**LOC106584303, Kininogen, Salmo salar**

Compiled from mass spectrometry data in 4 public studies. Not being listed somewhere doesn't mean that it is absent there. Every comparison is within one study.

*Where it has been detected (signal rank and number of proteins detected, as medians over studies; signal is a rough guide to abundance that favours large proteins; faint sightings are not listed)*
coelomic fluid; no. 51 of 680 (1 study)
blood serum; no. 57 of 440 (1 study)
blood plasma; no. 77 of 370 (1 study)
pituitary gland; no. 2000 of 9400 (1 study)
medulla oblongata; no. 2300 of 9100 (1 study)
telencephalon; no. 4200 of 9700 (1 study)
cerebellum; no. 4500 of 9300 (1 study)
optic tectum; no. 5500 of 9400 (1 study)